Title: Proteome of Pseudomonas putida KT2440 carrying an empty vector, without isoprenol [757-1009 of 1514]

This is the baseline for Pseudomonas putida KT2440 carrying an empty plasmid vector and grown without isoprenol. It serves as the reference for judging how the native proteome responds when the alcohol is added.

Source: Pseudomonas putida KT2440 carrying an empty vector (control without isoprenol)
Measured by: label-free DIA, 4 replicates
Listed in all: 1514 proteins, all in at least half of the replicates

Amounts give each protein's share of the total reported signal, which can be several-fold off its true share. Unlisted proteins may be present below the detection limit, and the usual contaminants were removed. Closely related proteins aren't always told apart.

757. ihfA (Integration host factor subunit alpha); 0.014%
758. ftsE (Cell division ABC transporter, ATP-binding protein FtsE); 0.014%
759. PP_5024 (Amino acid ABC transporter, periplasmic amino acid-binding protein); 0.014%
760. PP_2355 (Response regulator); 0.014%
761. omlA (Outer membrane protein assembly factor BamE); 0.014%
762. bioB (Biotin synthase); 0.014%
763. PP_3431 (ThiJ/PfpI family protein); 0.014%
764. potI (Putrescine ABC transporter, permease protein); 0.014%
765. mmsA-1 (Methylmalonate-semialdehyde dehydrogenase); 0.014%
766. PP_0581 (3-oxoacyl-(Acyl-carrier-protein) reductase); 0.014%
767. rsmI (Ribosomal RNA small subunit methyltransferase I); 0.014%
768. PP_5127 (Ribosomal RNA large subunit methyltransferase I); 0.014%
769. PP_2364 (Peptidase M14 domain-containing protein); 0.014%
770. prmB (50S ribosomal protein L3 glutamine methyltransferase); 0.014%
771. dppD (Dipeptide ABC transporter, ATP-binding protein); 0.014%
772. PP_4259 (Iron-sulfur cluster-binding protein); 0.014%
773. PP_5055 (Rhodanese domain protein); 0.013%
774. PP_1066 (Sigma-54 dependent response regulator); 0.013%
775. quiC1 (3-dehydroshikimate dehydratase); 0.013%
776. ttg2D (Toluene-tolerance protein); 0.013%
777. tpiA (Triosephosphate isomerase); 0.013%
778. PP_5232 (Transcriptional regulator SutA RNAP-binding domain-containing protein); 0.013%
779. PP_2337 (Aconitate isomerase); 0.013%
780. PP_5392 (Beta-propeller fold lactonase family protein); 0.013%
781. oprG (Outer membrane protein OprG); 0.013%
782. serC (Phosphoserine aminotransferase); 0.013%
783. PP_1143 (3-hydroxyisobutyrate dehydrogenase family protein); 0.013%
784. PP_5182 (Aminotransferase, class III); 0.013%
785. minC (Probable septum site-determining protein MinC); 0.013%
786. PP_1322 (Lipoprotein, putative); 0.013%
787. PP_1658 (Nucleoprotein/polynucleotide-associated enzyme); 0.013%
788. aapJ (General amino acid ABC transporter, periplasmic binding protein); 0.013%
789. PP_4178 (Dienelactone hydrolase family protein); 0.013%
790. eco (Ecotin); 0.013%
791. rlmN (Dual-specificity RNA methyltransferase RlmN); 0.013%
792. tolQ (Biopolymer transport protein TolQ); 0.013%
793. kdsB (3-deoxy-manno-octulosonate cytidylyltransferase); 0.013%
794. PP_4905 (Motility protein, MotA family); 0.013%
795. PP_1816 (Alcohol dehydrogenase, zinc-containing); 0.013%
796. PP_1235 (AhpC/TSA family protein); 0.013%
797. PP_2827 (Alcohol dehydrogenase, zinc-containing); 0.013%
798. PP_1104 (AotO-related protein); 0.013%
799. PP_3638 (Acyl-CoA dehydrogenase, putative); 0.013%
800. PP_0183 (Glutathione S-transferase family protein); 0.013%
801. hslV (ATP-dependent protease subunit HslV); 0.013%
802. PP_1488 (Methyl-accepting chemotaxis transducer); 0.012%
803. PP_3019 (Carbon-nitrogen hydrolase family protein); 0.012%
804. PP_1353 (Small-conductance mechanosensitive channel); 0.012%
805. nfuA (Fe/S biogenesis protein NfuA); 0.012%
806. PP_2036 (Dihydrodipicolinate synthase, putative); 0.012%
807. betA (Oxygen-dependent choline dehydrogenase); 0.012%
808. PP_2206 (Peptidase, U32 family); 0.012%
809. PP_1894 (Glutathione S-transferase family protein); 0.012%
810. ccoN-1 (Cytochrome c oxidase, cbb3-type, subunit I); 0.012%
811. rpoZ (DNA-directed RNA polymerase subunit omega); 0.012%
812. PP_0858 (Aminotransferase, class I); 0.012%
813. ilvA-2 (L-threonine dehydratase); 0.012%
814. PP_3186 (Transcriptional activator, putative); 0.012%
815. PP_0893 (ThiJ/PfpI family protein); 0.012%
816. nlpD (Lipoprotein NlpD); 0.012%
817. PP_0491 (Formate dehydrogenase, cytochrome b556 subunit); 0.012%
818. mnmA (tRNA-specific 2-thiouridylase MnmA); 0.012%
819. bioD (ATP-dependent dethiobiotin synthetase BioD); 0.012%
820. PP_3382 (Gluconate dehydrogenase cytochrome c subunit, putative); 0.012%
821. PP_1865 (ISPpu8, transposase); 0.012%
822. aspA (Aspartate ammonia-lyase); 0.012%
823. thiD (Phosphomethylpyrimidine kinase); 0.012%
824. PP_4588 (Nitroreductase family protein); 0.012%
825. gshB (Glutathione synthetase); 0.012%
826. pprA (Alginate biosynthesis protein PprA); 0.012%
827. PP_1358 (Heme iron utilization protein); 0.012%
828. PP_0998 (DUF5064 domain-containing protein); 0.012%
829. PP_4819 (Zinc finger/thioredoxin putative domain-containing protein); 0.012%
830. PP_5283 (Periplasmic dipeptide-binding protein, putative); 0.012%
831. infA (Translation initiation factor IF-1); 0.012%
832. PP_2356 (Phytochrome family protein, putative); 0.012%
833. ttg2C (Toluene tolerance ABC transporter, periplasmic substrate-binding protein); 0.012%
834. PP_0888 (Response regulator); 0.012%
835. PP_1070 (Amino acid ABC transporter, permease protein); 0.012%
836. fabD (Malonyl CoA-acyl carrier protein transacylase); 0.012%
837. pyrR (Transcriptional regulator PyrR); 0.012%
838. PP_4798 (Membrane-bound lytic murein transglycosylase, putative); 0.012%
839. PP_3620 (Cofactor of beta-methylthiolation of ribosomal protein S12); 0.012%
840. PP_4150 (Peptide ABC transporter, ATP-binding protein); 0.011%
841. parB (Probable chromosome-partitioning protein ParB); 0.011%
842. PP_3922 (SohB protein, peptidase U7 family); 0.011%
843. PP_3530 (S-ureidoglycine aminohydrolase); 0.011%
844. PP_4517 (YecA family protein); 0.011%
845. PP_1992 (Semialdehyde dehydrogenase family protein); 0.011%
846. amn (AMP nucleosidase); 0.011%
847. PP_4379 (3-oxoacyl-(Acyl-carrier-protein) synthase III); 0.011%
848. ydiJ (D-2-hydroxyglutarate dehydrogenase); 0.011%
849. rimO (Ribosomal protein uS12 methylthiotransferase RimO); 0.011%
850. PP_2566 (Leucine-rich repeat domain protein); 0.011%
851. PP_3128 (Exopolysaccharide biosynthesis/transport protein, putative); 0.011%
852. pip (Proline iminopeptidase); 0.011%
853. PP_4959 (Sensory box protein/response regulator); 0.011%
854. prfA (Peptide chain release factor 1); 0.011%
855. PP_3611 (Uncharacterized protein); 0.011%
856. parE (DNA topoisomerase 4 subunit B); 0.011%
857. PP_3506 (Magnesium chelatase, subunit ChII); 0.011%
858. PP_0886 (DUF541 domain-containing protein); 0.011%
859. PP_2476 (Alcohol dehydrogenase, zinc-containing); 0.011%
860. dadA2 (D-amino acid dehydrogenase 2); 0.011%
861. gor (Glutathione reductase); 0.011%
862. PP_2059 (UPF0337 protein PP_2059); 0.011%
863. PP_0370 (Acyl-CoA dehydrogenase family protein); 0.011%
864. PP_0820 (Acetyltransferase, GNAT family); 0.011%
865. nuoE (NADH dehydrogenase I, E subunit); 0.011%
866. PP_4657 (Metallopeptidase, zinc binding); 0.011%
867. eutC (Ethanolamine ammonia-lyase small subunit); 0.011%
868. PP_2182 (ProQ/FinO domain-containing protein); 0.011%
869. aroF-2 (Phospho-2-dehydro-3-deoxyheptonate aldolase); 0.011%
870. arsC-1 (Arsenate reductase); 0.011%
871. rnk (Nucleoside diphosphate kinase regulator); 0.01%
872. bioA (Adenosylmethionine-8-amino-7-oxononanoate aminotransferase); 0.01%
873. paaH (3-hydroxybutyryl-CoA dehydrogenase); 0.01%
874. dapF-1 (Diaminopimelate epimerase); 0.01%
875. ribF (Riboflavin biosynthesis protein); 0.01%
876. PP_1872 (Aminotransferase, class I); 0.01%
877. PP_0357 (ACT domain protein); 0.01%
878. PP_0173 (Transcriptional factor-related protein); 0.01%
879. PP_4199 (Lipoprotein, putative); 0.01%
880. glnD (Bifunctional uridylyltransferase/uridylyl-removing enzyme); 0.01%
881. dppA (Dipeptide ABC transporter, periplasmic dipeptide-binding protein); 0.01%
882. PP_4910 (Histidine kinase); 0.01%
883. trhO (tRNA uridine(34) hydroxylase); 0.01%
884. rpiA (Ribose-5-phosphate isomerase A); 0.01%
885. fadDx (Acyl-CoA ligase); 0.01%
886. PP_3088 (ImpA N-terminal domain-containing protein); 0.01%
887. PP_2140 (PasA protein); 0.01%
888. dbpA (ATP-dependent RNA helicase DbpA); 0.01%
889. PP_4834 (SPFH domain/Band 7 family protein); 0.01%
890. PP_4399 (Glutamine synthetase, putative); 0.01%
891. PP_3384 (Gluconate 2-dehydrogenase gamma subunit); 0.0099%
892. fadD2 (Long-chain-fatty-acid--CoA ligase); 0.0099%
893. astB (N-succinylarginine dihydrolase); 0.0099%
894. PP_1892 (Dehydrogenase); 0.0099%
895. prmA (Ribosomal protein L11 methyltransferase); 0.0099%
896. ihfB (Integration host factor subunit beta); 0.0098%
897. upp (Uracil phosphoribosyltransferase); 0.0098%
898. PP_1763 (Oxidoreductase, short chain dehydrogenase/reductase family); 0.0097%
899. acsA2 (Acetyl-coenzyme A synthetase 2); 0.0097%
900. PP_0574 (DNA-binding response regulator, LuxR family); 0.0097%
901. astE (Succinylglutamate desuccinylase); 0.0097%
902. PP_1666 (DUF2066 domain-containing protein); 0.0096%
903. PP_2081 (Putative phosphoenolpyruvate synthase regulatory protein); 0.0095%
904. PP_5303 (Endoribonuclease); 0.0095%
905. sdhD (Succinate dehydrogenase, hydrophobic membrane anchor protein); 0.0095%
906. PP_3166 (Catechol 1,2-dioxygenase); 0.0094%, detected in 3 of 4
907. PP_0088 (Luciferase-like monooxygenase); 0.0094%
908. hisF (Imidazole glycerol phosphate synthase subunit HisF); 0.0092%
909. emrA (Multidrug efflux MFS membrane fusion protein); 0.0092%
910. benA (Benzoate dioxygenase, alpha subunit); 0.0092%
911. fruR (Fructose transport system repressor FruR); 0.0092%
912. PP_4198 (OmpA family protein); 0.0092%
913. selB (Selenocysteine-specific translation elongation factor); 0.0091%
914. PP_2161 (Chromosome partitioning protein ParA); 0.009%
915. PP_5070 (ParA family protein); 0.009%
916. cysH (Phosphoadenosine phosphosulfate reductase); 0.009%
917. PP_0203 (Tabtoxinine-beta-lactam limiting dipeptidase, putative); 0.009%
918. ubiF (2-octaprenyl-3-methyl-6-methoxy-1,4-benzoquinol hydroxylase); 0.009%
919. def1 (Peptide deformylase 1); 0.0089%
920. PP_5210 (Alcohol dehydrogenase, zinc-containing); 0.0089%
921. PP_3558 (Amino acid transporter, periplasmic amino acid-binding protein, putative); 0.0089%
922. PP_4147 (Peptide ABC transporter, periplamic peptide-binding protein); 0.0089%
923. nuoH (NADH-quinone oxidoreductase subunit H); 0.0089%
924. PP_2474 (Glutathione S-transferase family protein); 0.0089%
925. PP_0126 (Cytochrome c4); 0.0088%
926. PP_0673 (Uncharacterized protein); 0.0088%, detected in 3 of 4
927. phoB (DNA-binding response regulator PhoB); 0.0088%
928. cysG (Siroheme synthase); 0.0088%
929. PP_4669 (OmpA family protein); 0.0088%
930. PP_5163 (Acetyltransferase, CysE/LacA/LpxA/NodL family); 0.0088%, detected in 3 of 4
931. PP_5100 (dITP/XTP pyrophosphatase); 0.0088%
932. PP_4065 (3-methylcrotonyl-CoA carboxylase, beta subunit, putative); 0.0087%
933. PP_2006 (Protein OrfX2/OrfX3/P47 domain-containing protein); 0.0087%
934. PP_0982 (Lipopolysaccharide export system permease protein LptF); 0.0086%
935. phoU (Phosphate-specific transport system accessory protein PhoU); 0.0086%
936. PP_0596 (Beta-alanine--pyruvate transaminase); 0.0086%
937. PP_1494 (Response regulator/GGDEF domain protein); 0.0086%
938. thrB (Homoserine kinase); 0.0085%
939. tesB (Acyl-CoA thioesterase II); 0.0085%
940. PP_4787 (PhoH family protein); 0.0085%
941. hflX (GTPase HflX); 0.0085%
942. PP_0591 (Adenine deaminase); 0.0085%
943. glpR (Glycerol-3-phosphate regulon repressor); 0.0085%
944. mmsB (3-hydroxyisobutyrate dehydrogenase); 0.0084%
945. ribD (Riboflavin biosynthesis protein RibD); 0.0084%
946. katA (Catalase); 0.0084%, detected in 3 of 4
947. thiI (tRNA sulfurtransferase); 0.0083%
948. kdsA2 (2-dehydro-3-deoxyphosphooctonate aldolase 2); 0.0083%
949. gloA (Lactoylglutathione lyase); 0.0083%
950. nadB (L-aspartate oxidase); 0.0082%
951. PP_1348 (MutT/nudix family protein/thiamine-phosphate pyrophosphorylase, putative); 0.0082%
952. algT (RNA polymerase sigma factor); 0.0082%
953. aer-2 (Aerotaxis receptor Aer-2); 0.0081%
954. PP_0805 (Outer membrane efflux protein); 0.0081%
955. amgK (N-acetylmuramate/N-acetylglucosamine kinase); 0.0081%
956. PP_1020 (Putative glucose-6-phosphate 1-epimerase); 0.0081%
957. PP_4295 (Transcriptional regulator, TetR family); 0.0081%
958. ftsX (Cell division protein FtsX); 0.0081%
959. PP_5201 (UPF0149 protein PP_5201); 0.0081%
960. gcvP2 (Glycine dehydrogenase (decarboxylating) 2); 0.008%
961. selD (Selenide, water dikinase); 0.008%
962. rpmG (Large ribosomal subunit protein bL33); 0.0079%
963. ttgB (Probable efflux pump membrane transporter TtgB); 0.0079%
964. PP_3591 (Malate dehydrogenase, putative); 0.0078%
965. betB (Betaine aldehyde dehydrogenase); 0.0078%
966. PP_0428 (HIT family protein); 0.0078%
967. metY (O-acetylhomoserine sulfhydrylase); 0.0078%
968. lipB (Octanoyltransferase); 0.0078%
969. PP_4802 (UPF0250 protein PP_4802); 0.0078%, detected in 3 of 4
970. PP_4054 (DUF2934 domain-containing protein); 0.0078%
971. PP_2084 (Putative 4-hydroxy-4-methyl-2-oxoglutarate aldolase); 0.0078%
972. csuC (Type 1 pili usher pathway chaperone CsuC); 0.0077%
973. PP_1635 (DNA-binding response regulator); 0.0077%
974. PP_4682 (Lipoprotein, putative); 0.0077%
975. sbcC (Exonuclease SbcC); 0.0076%
976. prfC (Peptide chain release factor 3); 0.0076%
977. PP_4593 (DUF465 domain-containing protein); 0.0076%
978. fkpB (Peptidyl-prolyl cis-trans isomerase); 0.0076%
979. trmA (tRNA/tmRNA (uracil-C(5))-methyltransferase); 0.0076%
980. PP_4018 (Acetyltransferase, GNAT family); 0.0076%, detected in 3 of 4
981. pstB2 (Phosphate import ATP-binding protein PstB 2); 0.0076%
982. PP_5112 (Zinc protease, putative); 0.0075%
983. PP_3924 (SCP2 domain-containing protein); 0.0075%
984. ntrC (Two-component response regulator NtrC); 0.0075%
985. PP_1987 (Methlytransferase, UbiE/COQ5 family); 0.0074%
986. fliS (Flagellar biosynthetis protein FliS); 0.0074%, detected in 3 of 4
987. coq7 (3-demethoxyubiquinol 3-hydroxylase); 0.0074%
988. PP_3631 (Signal transduction protein); 0.0073%
989. PP_3219 (Alkansulfonate monooxygenase, putative); 0.0073%, detected in 3 of 4
990. PP_3707 (DUF6602 domain-containing protein); 0.0073%, detected in 3 of 4
991. PP_4104 (Glutathione S-transferase family protein); 0.0073%
992. hemK (Release factor glutamine methyltransferase); 0.0073%
993. smpB (SsrA-binding protein); 0.0073%
994. pcaB (3-carboxy-cis,cis-muconate cycloisomerase); 0.0072%
995. PP_1795 (Uncharacterized protein); 0.0072%
996. eutB (Ethanolamine ammonia-lyase, heavy subunit); 0.0072%
997. rsmH (Ribosomal RNA small subunit methyltransferase H); 0.0071%
998. PP_5231 (Hydrolase, haloacid dehalogenase-like family); 0.0071%
999. atpB (ATP synthase subunit a); 0.0071%
1000. PP_0018 (TIGR04255 family protein); 0.0071%
1001. ppx (Exopolyphosphatase); 0.0071%
1002. ispA (Geranyltranstransferase); 0.0071%
1003. PP_0116 (Lipoprotein, putative); 0.0071%
1004. PP_4051 (Malto-oligosyltrehalose trehalohydrolase); 0.007%, detected in 3 of 4
1005. rsmG (Ribosomal RNA small subunit methyltransferase G); 0.007%
1006. cheR2 (Chemotaxis protein methyltransferase Cher2); 0.0069%
1007. rpsO (Small ribosomal subunit protein uS15); 0.0069%
1008. PP_1838 (Sulfatase N-terminal domain-containing protein); 0.0069%
1009. hsdR (Type I restriction-modification system, R subunit); 0.0069%